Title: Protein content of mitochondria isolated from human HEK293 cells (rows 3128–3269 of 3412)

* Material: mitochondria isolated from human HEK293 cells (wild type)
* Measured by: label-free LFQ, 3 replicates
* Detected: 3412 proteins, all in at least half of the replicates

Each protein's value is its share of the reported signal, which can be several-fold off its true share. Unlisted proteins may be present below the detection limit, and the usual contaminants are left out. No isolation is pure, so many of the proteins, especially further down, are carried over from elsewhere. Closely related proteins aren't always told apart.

{"gene": "NRP2", "description": "Neuropilin-2", "abundance (ppm)": 5.6, "found in": "3/3", "usual location": "membrane and secreted"}
{"gene": "TM7SF3", "description": "Transmembrane 7 superfamily member 3", "abundance (ppm)": 5.5, "found in": "2/3", "usual location": "cell membrane"}
{"gene": "OVCA2", "description": "Esterase OVCA2", "abundance (ppm)": 5.5, "found in": "2/3", "usual location": ""}
{"gene": "ARHGEF12", "description": "Rho guanine nucleotide exchange factor 12", "abundance (ppm)": 5.5, "found in": "3/3", "usual location": "cytoplasm and membrane"}
{"gene": "PALLD", "description": "Palladin", "abundance (ppm)": 5.5, "found in": "3/3", "usual location": "cytoplasm and cytoskeleton"}
{"gene": "TIAM1", "description": "Rho guanine nucleotide exchange factor TIAM1", "abundance (ppm)": 5.5, "found in": "3/3", "usual location": "cell junction and cell membrane"}
{"gene": "PLEKHA1", "description": "Pleckstrin homology domain-containing family A member 1", "abundance (ppm)": 5.4, "found in": "3/3", "usual location": "cytoplasm and cell membrane"}
{"gene": "FNDC3B", "description": "Fibronectin type III domain-containing protein 3B", "abundance (ppm)": 5.4, "found in": "3/3", "usual location": "membrane"}
{"gene": "ABHD13", "description": "Protein ABHD13", "abundance (ppm)": 5.4, "found in": "3/3", "usual location": "membrane"}
{"gene": "ERI3", "description": "ERI1 exoribonuclease 3", "abundance (ppm)": 5.4, "found in": "2/3", "usual location": ""}
{"gene": "VAMP4", "description": "Vesicle-associated membrane protein 4", "abundance (ppm)": 5.4, "found in": "3/3", "usual location": "Golgi"}
{"gene": "CETN3", "description": "Centrin-3", "abundance (ppm)": 5.4, "found in": "3/3", "usual location": "cytoplasm and cytoskeleton"}
{"gene": "SIRT3", "description": "NAD-dependent protein deacetylase sirtuin-3, mitochondrial", "abundance (ppm)": 5.4, "found in": "2/3", "usual location": "mitochondrion"}
{"gene": "SRP54", "description": "Signal recognition particle subunit SRP54", "abundance (ppm)": 5.4, "found in": "2/3", "usual location": "nucleus and cytoplasm"}
{"gene": "IFIT5", "description": "Interferon-induced protein with tetratricopeptide repeats 5", "abundance (ppm)": 5.4, "found in": "3/3", "usual location": "cell projection and ruffle membrane"}
{"gene": "STAU2", "description": "Double-stranded RNA-binding protein Staufen homolog 2", "abundance (ppm)": 5.4, "found in": "2/3", "usual location": "cytoplasm and nucleus"}
{"gene": "PPID", "description": "Peptidyl-prolyl cis-trans isomerase D", "abundance (ppm)": 5.3, "found in": "2/3", "usual location": "cytoplasm and nucleus"}
{"gene": "HMGA2", "description": "High mobility group protein HMGI-C", "abundance (ppm)": 5.3, "found in": "2/3", "usual location": "nucleus"}
{"gene": "GFRA1", "description": "GDNF family receptor alpha-1", "abundance (ppm)": 5.3, "found in": "3/3", "usual location": "cell membrane and Golgi"}
{"gene": "MTFR2", "description": "Mitochondrial fission regulator 2", "abundance (ppm)": 5.3, "found in": "3/3", "usual location": "mitochondrion"}
{"gene": "CCDC50", "description": "Coiled-coil domain-containing protein 50", "abundance (ppm)": 5.3, "found in": "2/3", "usual location": "cytoplasm"}
{"gene": "FAM8A1", "description": "Protein FAM8A1", "abundance (ppm)": 5.3, "found in": "3/3", "usual location": "membrane"}
{"gene": "VPS37B", "description": "Vacuolar protein sorting-associated protein 37B", "abundance (ppm)": 5.3, "found in": "3/3", "usual location": "late endosome membrane"}
{"gene": "FADS1", "description": "Acyl-CoA (8-3)-desaturase", "abundance (ppm)": 5.3, "found in": "3/3", "usual location": "endoplasmic reticulum and mitochondrion"}
{"gene": "WDR20", "description": "WD repeat-containing protein 20", "abundance (ppm)": 5.3, "found in": "3/3", "usual location": "cytoplasm and nucleus"}
{"gene": "CBX3", "description": "Chromobox protein homolog 3", "abundance (ppm)": 5.2, "found in": "3/3", "usual location": "nucleus"}
{"gene": "PTPRS", "description": "Receptor-type tyrosine-protein phosphatase S", "abundance (ppm)": 5.2, "found in": "3/3", "usual location": "cell membrane and cell projection"}
{"gene": "LSAMP", "description": "Limbic system-associated membrane protein", "abundance (ppm)": 5.2, "found in": "2/3", "usual location": "cell membrane"}
{"gene": "PACC1", "description": "Proton-activated chloride channel", "abundance (ppm)": 5.2, "found in": "3/3", "usual location": "cell membrane"}
{"gene": "KIF1A", "description": "Kinesin-like protein KIF1A", "abundance (ppm)": 5.2, "found in": "2/3", "usual location": "cytoplasm and cytoskeleton"}
{"gene": "SORBS1", "description": "Sorbin and SH3 domain-containing protein 1", "abundance (ppm)": 5.2, "found in": "2/3", "usual location": "cell junction and adherens junction"}
{"gene": "RAB32", "description": "Ras-related protein Rab-32", "abundance (ppm)": 5.2, "found in": "3/3", "usual location": "mitochondrion and cytoplasmic vesicle"}
{"gene": "SLC26A2", "description": "Sulfate transporter", "abundance (ppm)": 5.1, "found in": "2/3", "usual location": "cell membrane and apical cell membrane"}
{"gene": "XPO7", "description": "Exportin-7", "abundance (ppm)": 5.1, "found in": "3/3", "usual location": "cytoplasm and nucleus"}
{"gene": "ARRB2", "description": "Beta-arrestin-2", "abundance (ppm)": 5.1, "found in": "2/3", "usual location": "cytoplasm and nucleus"}
{"gene": "ELP1", "description": "Elongator complex protein 1", "abundance (ppm)": 5.1, "found in": "3/3", "usual location": "cytoplasm and nucleus"}
{"gene": "NCEH1", "description": "Neutral cholesterol ester hydrolase 1", "abundance (ppm)": 5.1, "found in": "2/3", "usual location": "cell membrane and microsome"}
{"gene": "VANGL2", "description": "Vang-like protein 2", "abundance (ppm)": 5.1, "found in": "3/3", "usual location": "cell membrane"}
{"gene": "CYRIB", "description": "CYFIP-related Rac1 interactor B", "abundance (ppm)": 5.1, "found in": "3/3", "usual location": "membrane and mitochondrion"}
{"gene": "FCHO2", "description": "F-BAR domain only protein 2", "abundance (ppm)": 5, "found in": "2/3", "usual location": "membrane and clathrin-coated pit"}
{"gene": "SLC22A23", "description": "Solute carrier family 22 member 23", "abundance (ppm)": 5, "found in": "2/3", "usual location": "membrane"}
{"gene": "DCBLD1", "description": "Discoidin, CUB and LCCL domain-containing protein 1", "abundance (ppm)": 5, "found in": "2/3", "usual location": "membrane"}
{"gene": "SBF1", "description": "Myotubularin-related protein 5", "abundance (ppm)": 5, "found in": "3/3", "usual location": "cytoplasm and perinuclear region"}
{"gene": "SLC2A13", "description": "Proton myo-inositol cotransporter", "abundance (ppm)": 5, "found in": "2/3", "usual location": "cell membrane"}
{"gene": "PIPSL", "description": "Putative PIP5K1A and PSMD4-like protein", "abundance (ppm)": 5, "found in": "3/3", "usual location": "cytoplasm"}
{"gene": "CHMP4A", "description": "Charged multivesicular body protein 4a", "abundance (ppm)": 5, "found in": "2/3", "usual location": "cytoplasmic vesicle membrane and late endosome membrane"}
{"gene": "FTSJ3", "description": "pre-rRNA 2'-O-ribose RNA methyltransferase FTSJ3", "abundance (ppm)": 5, "found in": "2/3", "usual location": "nucleus and nucleolus"}
{"gene": "KCTD10", "description": "BTB/POZ domain-containing adapter for CUL3-mediated RhoA degradation protein 3", "abundance (ppm)": 5, "found in": "3/3", "usual location": "nucleus"}
{"gene": "NAA20", "description": "N-alpha-acetyltransferase 20", "abundance (ppm)": 5, "found in": "2/3", "usual location": "cytoplasm and nucleus"}
{"gene": "COQ4", "description": "Ubiquinone biosynthesis protein COQ4 homolog, mitochondrial", "abundance (ppm)": 4.9, "found in": "3/3", "usual location": "mitochondrion"}
{"gene": "PGM3", "description": "Phosphoacetylglucosamine mutase", "abundance (ppm)": 4.9, "found in": "2/3", "usual location": ""}
{"gene": "PPM1K", "description": "Protein phosphatase Mn(2+)-dependent 1K", "abundance (ppm)": 4.9, "found in": "3/3", "usual location": "mitochondrion"}
{"gene": "MMP15", "description": "Matrix metalloproteinase-15", "abundance (ppm)": 4.9, "found in": "3/3", "usual location": "membrane"}
{"gene": "CEMIP2", "description": "Cell surface hyaluronidase CEMIP2", "abundance (ppm)": 4.9, "found in": "3/3", "usual location": "cell membrane"}
{"gene": "STEAP2", "description": "Metalloreductase STEAP2", "abundance (ppm)": 4.9, "found in": "2/3", "usual location": "endosome membrane and cell membrane"}
{"gene": "TMEM161B", "description": "Transmembrane protein 161B", "abundance (ppm)": 4.9, "found in": "3/3", "usual location": "cell membrane"}
{"gene": "ACYP1", "description": "Acylphosphatase-1", "abundance (ppm)": 4.9, "found in": "3/3", "usual location": ""}
{"gene": "ARFIP2", "description": "Arfaptin-2", "abundance (ppm)": 4.8, "found in": "3/3", "usual location": "Golgi"}
{"gene": "RAB39A", "description": "Ras-related protein Rab-39A", "abundance (ppm)": 4.8, "found in": "3/3", "usual location": "cell membrane and cytoplasmic vesicle"}
{"gene": "MYG1", "description": "MYG1 exonuclease", "abundance (ppm)": 4.8, "found in": "3/3", "usual location": "nucleus and nucleoplasm"}
{"gene": "ACTR10", "description": "Actin-related protein 10", "abundance (ppm)": 4.8, "found in": "3/3", "usual location": "cytoplasm and cytoskeleton"}
{"gene": "SLC38A10", "description": "Solute carrier family 38 member 10", "abundance (ppm)": 4.8, "found in": "3/3", "usual location": "membrane"}
{"gene": "SIRT2", "description": "NAD-dependent protein deacetylase sirtuin-2", "abundance (ppm)": 4.8, "found in": "3/3", "usual location": "nucleus and cytoplasm"}
{"gene": "SELENON", "description": "Selenoprotein N", "abundance (ppm)": 4.8, "found in": "2/3", "usual location": "endoplasmic reticulum"}
{"gene": "AKAP13", "description": "A-kinase anchor protein 13", "abundance (ppm)": 4.7, "found in": "2/3", "usual location": "cytoplasm and cytosol"}
{"gene": "KPNA4", "description": "Importin subunit alpha-3", "abundance (ppm)": 4.7, "found in": "3/3", "usual location": "cytoplasm and nucleus"}
{"gene": "PPP6R3", "description": "Serine/threonine-protein phosphatase 6 regulatory subunit 3", "abundance (ppm)": 4.7, "found in": "3/3", "usual location": "cytoplasm and nucleus"}
{"gene": "ZCCHC3", "description": "Zinc finger CCHC domain-containing protein 3", "abundance (ppm)": 4.7, "found in": "2/3", "usual location": "cytoplasm"}
{"gene": "BLOC1S2", "description": "Biogenesis of lysosome-related organelles complex 1 subunit 2", "abundance (ppm)": 4.7, "found in": "3/3", "usual location": "cytoplasm and cytoskeleton"}
{"gene": "DDX39A", "description": "ATP-dependent RNA helicase DDX39A", "abundance (ppm)": 4.6, "found in": "3/3", "usual location": "nucleus and cytoplasm"}
{"gene": "UBE2J2", "description": "Ubiquitin-conjugating enzyme E2 J2", "abundance (ppm)": 4.6, "found in": "2/3", "usual location": "endoplasmic reticulum"}
{"gene": "ARHGAP22", "description": "Rho GTPase-activating protein 22", "abundance (ppm)": 4.6, "found in": "3/3", "usual location": "cytoplasm and nucleus"}
{"gene": "SHC1", "description": "SHC-transforming protein 1", "abundance (ppm)": 4.6, "found in": "3/3", "usual location": "cytoplasm and cell junction"}
{"gene": "GCLM", "description": "Glutamate--cysteine ligase regulatory subunit", "abundance (ppm)": 4.6, "found in": "2/3", "usual location": ""}
{"gene": "CPSF6", "description": "Cleavage and polyadenylation specificity factor subunit 6", "abundance (ppm)": 4.6, "found in": "3/3", "usual location": "nucleus and nucleoplasm"}
{"gene": "ADH5", "description": "Alcohol dehydrogenase class-3", "abundance (ppm)": 4.6, "found in": "2/3", "usual location": "cytoplasm"}
{"gene": "SIKE1", "description": "Suppressor of IKBKE 1", "abundance (ppm)": 4.6, "found in": "2/3", "usual location": "cytoplasm"}
{"gene": "SH3BP4", "description": "SH3 domain-binding protein 4", "abundance (ppm)": 4.5, "found in": "2/3", "usual location": "membrane and clathrin-coated pit"}
{"gene": "TYK2", "description": "Non-receptor tyrosine-protein kinase TYK2", "abundance (ppm)": 4.5, "found in": "3/3", "usual location": ""}
{"gene": "PDS5A", "description": "Sister chromatid cohesion protein PDS5 homolog A", "abundance (ppm)": 4.5, "found in": "3/3", "usual location": "nucleus"}
{"gene": "PREP", "description": "Prolyl endopeptidase", "abundance (ppm)": 4.5, "found in": "3/3", "usual location": "cytoplasm"}
{"gene": "RMC1", "description": "Regulator of MON1-CCZ1 complex", "abundance (ppm)": 4.5, "found in": "2/3", "usual location": "lysosome and late endosome membrane"}
{"gene": "NIPBL", "description": "Nipped-B-like protein", "abundance (ppm)": 4.5, "found in": "3/3", "usual location": "nucleus and chromosome"}
{"gene": "DNAJB6", "description": "DnaJ homolog subfamily B member 6", "abundance (ppm)": 4.5, "found in": "2/3", "usual location": "cytoplasm and perinuclear region"}
{"gene": "PRKAA1", "description": "5'-AMP-activated protein kinase catalytic subunit alpha-1", "abundance (ppm)": 4.5, "found in": "3/3", "usual location": "cytoplasm and nucleus"}
{"gene": "DCAF7", "description": "DDB1- and CUL4-associated factor 7", "abundance (ppm)": 4.5, "found in": "2/3", "usual location": "cytoplasm and nucleus"}
{"gene": "GPX4", "description": "Phospholipid hydroperoxide glutathione peroxidase GPX4", "abundance (ppm)": 4.5, "found in": "2/3", "usual location": "mitochondrion and cytoplasm"}
{"gene": "NIN", "description": "Ninein", "abundance (ppm)": 4.5, "found in": "3/3", "usual location": "cytoplasm and cytoskeleton"}
{"gene": "SCYL1", "description": "N-terminal kinase-like protein", "abundance (ppm)": 4.5, "found in": "2/3", "usual location": "cytoplasm and cytoskeleton"}
{"gene": "NOP2", "description": "28S rRNA (cytosine(4447)-C(5))-methyltransferase", "abundance (ppm)": 4.4, "found in": "2/3", "usual location": "nucleus and nucleolus"}
{"gene": "PDXDC1", "description": "Pyridoxal-dependent decarboxylase domain-containing protein 1", "abundance (ppm)": 4.4, "found in": "2/3", "usual location": ""}
{"gene": "POLR1C", "description": "DNA-directed RNA polymerases I and III subunit RPAC1", "abundance (ppm)": 4.4, "found in": "2/3", "usual location": "nucleus and nucleolus"}
{"gene": "TSPAN33", "description": "Tetraspanin-33", "abundance (ppm)": 4.4, "found in": "2/3", "usual location": "cell membrane and cell junction"}
{"gene": "JPT1", "description": "Jupiter microtubule associated homolog 1", "abundance (ppm)": 4.3, "found in": "2/3", "usual location": "nucleus and cytoplasm"}
{"gene": "NAXD", "description": "ATP-dependent (S)-NAD(P)H-hydrate dehydratase", "abundance (ppm)": 4.3, "found in": "3/3", "usual location": "mitochondrion"}
{"gene": "TTC17", "description": "Tetratricopeptide repeat protein 17", "abundance (ppm)": 4.3, "found in": "2/3", "usual location": "cytoplasm and cell membrane"}
{"gene": "USP46", "description": "Ubiquitin carboxyl-terminal hydrolase 46", "abundance (ppm)": 4.3, "found in": "3/3", "usual location": "cytoplasm"}
{"gene": "GAP43", "description": "Neuromodulin", "abundance (ppm)": 4.3, "found in": "3/3", "usual location": "cell membrane and cell projection"}
{"gene": "HDDC2", "description": "5'-deoxynucleotidase HDDC2", "abundance (ppm)": 4.2, "found in": "2/3", "usual location": ""}
{"gene": "UBE2S", "description": "Ubiquitin-conjugating enzyme E2 S", "abundance (ppm)": 4.2, "found in": "2/3", "usual location": ""}
{"gene": "PSTPIP2", "description": "Proline-serine-threonine phosphatase-interacting protein 2", "abundance (ppm)": 4.2, "found in": "2/3", "usual location": "cytoplasm and membrane"}
{"gene": "PRPSAP1", "description": "Phosphoribosyl pyrophosphate synthase-associated protein 1", "abundance (ppm)": 4.2, "found in": "3/3", "usual location": ""}
{"gene": "TUBGCP3", "description": "Gamma-tubulin complex component 3", "abundance (ppm)": 4.2, "found in": "2/3", "usual location": "cytoplasm and cytoskeleton"}
{"gene": "PIGG", "description": "GPI ethanolamine phosphate transferase 2, catalytic subunit", "abundance (ppm)": 4.2, "found in": "3/3", "usual location": "endoplasmic reticulum"}
{"gene": "MEAK7", "description": "MTOR-associated protein MEAK7", "abundance (ppm)": 4.2, "found in": "2/3", "usual location": "membrane and cytoplasm"}
{"gene": "TOR3A", "description": "Torsin-3A", "abundance (ppm)": 4.1, "found in": "3/3", "usual location": "cytoplasm and endoplasmic reticulum"}
{"gene": "TMEM131", "description": "Transmembrane protein 131", "abundance (ppm)": 4.1, "found in": "2/3", "usual location": "membrane"}
{"gene": "SF3A3", "description": "Splicing factor 3A subunit 3", "abundance (ppm)": 4.1, "found in": "3/3", "usual location": "nucleus"}
{"gene": "SNX18", "description": "Sorting nexin-18", "abundance (ppm)": 4.1, "found in": "2/3", "usual location": "endomembrane system and endosome membrane"}
{"gene": "HOMER2", "description": "Homer protein homolog 2", "abundance (ppm)": 4.1, "found in": "3/3", "usual location": "cytoplasm and cell membrane"}
{"gene": "MAGI1", "description": "Membrane-associated guanylate kinase, WW and PDZ domain-containing protein 1", "abundance (ppm)": 4.1, "found in": "3/3", "usual location": "cell junction and tight junction"}
{"gene": "KDM1A", "description": "Lysine-specific histone demethylase 1A", "abundance (ppm)": 4.1, "found in": "3/3", "usual location": "nucleus and chromosome"}
{"gene": "POMGNT2", "description": "Protein O-linked-mannose beta-1,4-N-acetylglucosaminyltransferase 2", "abundance (ppm)": 4.1, "found in": "3/3", "usual location": "endoplasmic reticulum"}
{"gene": "MECP2", "description": "Methyl-CpG-binding protein 2", "abundance (ppm)": 4.1, "found in": "3/3", "usual location": "nucleus"}
{"gene": "SMARCA4/SMARCA2", "description": "SWI/SNF-related matrix-associated actin-dependent regulator of chromatin subfamily A member 4", "abundance (ppm)": 4.1, "found in": "3/3", "usual location": "nucleus"}
{"gene": "WDCP", "description": "WD repeat and coiled-coil-containing protein", "abundance (ppm)": 4, "found in": "3/3", "usual location": ""}
{"gene": "P2RX4", "description": "P2X purinoceptor 4", "abundance (ppm)": 4, "found in": "3/3", "usual location": "cell membrane and lysosome"}
{"gene": "SLC25A33", "description": "Solute carrier family 25 member 33", "abundance (ppm)": 4, "found in": "2/3", "usual location": "mitochondrion"}
{"gene": "RHBDF2", "description": "Inactive rhomboid protein 2", "abundance (ppm)": 4, "found in": "3/3", "usual location": "endoplasmic reticulum and cell membrane"}
{"gene": "POFUT2", "description": "GDP-fucose protein O-fucosyltransferase 2", "abundance (ppm)": 4, "found in": "3/3", "usual location": "endoplasmic reticulum and Golgi"}
{"gene": "ERICH5", "description": "Glutamate-rich protein 5", "abundance (ppm)": 4, "found in": "2/3", "usual location": ""}
{"gene": "UBXN1", "description": "UBX domain-containing protein 1", "abundance (ppm)": 4, "found in": "2/3", "usual location": "cytoplasm"}
{"gene": "PDP2", "description": "[Pyruvate dehydrogenase [acetyl-transferring]]-phosphatase 2, mitochondrial", "abundance (ppm)": 4, "found in": "3/3", "usual location": "mitochondrion"}
{"gene": "GPC1", "description": "Glypican-1", "abundance (ppm)": 4, "found in": "2/3", "usual location": "cell membrane and endosome"}
{"gene": "FAR2", "description": "Fatty acyl-CoA reductase 2", "abundance (ppm)": 4, "found in": "2/3", "usual location": "peroxisome"}
{"gene": "GORASP2", "description": "Golgi reassembly-stacking protein 2", "abundance (ppm)": 3.9, "found in": "3/3", "usual location": "Golgi and endoplasmic reticulum"}
{"gene": "TMEM231", "description": "Transmembrane protein 231", "abundance (ppm)": 3.9, "found in": "3/3", "usual location": "cell projection and cilium membrane"}
{"gene": "ANLN", "description": "Anillin", "abundance (ppm)": 3.9, "found in": "2/3", "usual location": "nucleus and cytoplasm"}
{"gene": "RNF114", "description": "E3 ubiquitin-protein ligase RNF114", "abundance (ppm)": 3.9, "found in": "3/3", "usual location": "cytoplasm and nucleus"}
{"gene": "NAAA", "description": "N-acylethanolamine-hydrolyzing acid amidase", "abundance (ppm)": 3.9, "found in": "3/3", "usual location": "lysosome and membrane"}
{"gene": "NEURL4", "description": "Neuralized-like protein 4", "abundance (ppm)": 3.9, "found in": "2/3", "usual location": "cytoplasm and cytoskeleton"}
{"gene": "STRIP1", "description": "Striatin-interacting protein 1", "abundance (ppm)": 3.9, "found in": "2/3", "usual location": "cytoplasm"}
{"gene": "SLC5A3", "description": "Sodium/myo-inositol cotransporter", "abundance (ppm)": 3.9, "found in": "3/3", "usual location": "apical cell membrane and basolateral cell membrane"}
{"gene": "COPE", "description": "Coatomer subunit epsilon", "abundance (ppm)": 3.9, "found in": "3/3", "usual location": "cytoplasm and Golgi"}
{"gene": "MTA1", "description": "Metastasis-associated protein MTA1", "abundance (ppm)": 3.9, "found in": "3/3", "usual location": "nucleus and cytoplasm"}
{"gene": "CSTF2", "description": "Cleavage stimulation factor subunit 2", "abundance (ppm)": 3.9, "found in": "2/3", "usual location": "nucleus"}
{"gene": "MTREX", "description": "Exosome RNA helicase MTR4", "abundance (ppm)": 3.8, "found in": "3/3", "usual location": "nucleus and nucleoplasm"}
{"gene": "PSMC3", "description": "26S proteasome regulatory subunit 6A", "abundance (ppm)": 3.8, "found in": "2/3", "usual location": "cytoplasm and nucleus"}
{"gene": "RPTOR", "description": "Regulatory-associated protein of mTOR", "abundance (ppm)": 3.8, "found in": "3/3", "usual location": "lysosome and cytoplasm"}
{"gene": "FNBP1L", "description": "Formin-binding protein 1-like", "abundance (ppm)": 3.8, "found in": "2/3", "usual location": "cytoplasm and cytoskeleton"}
{"gene": "CPS1", "description": "Carbamoyl-phosphate synthase [ammonia], mitochondrial", "abundance (ppm)": 3.8, "found in": "2/3", "usual location": "mitochondrion and nucleus"}
{"gene": "RMDN2", "description": "Regulator of microtubule dynamics protein 2", "abundance (ppm)": 3.8, "found in": "3/3", "usual location": "membrane and cytoplasm"}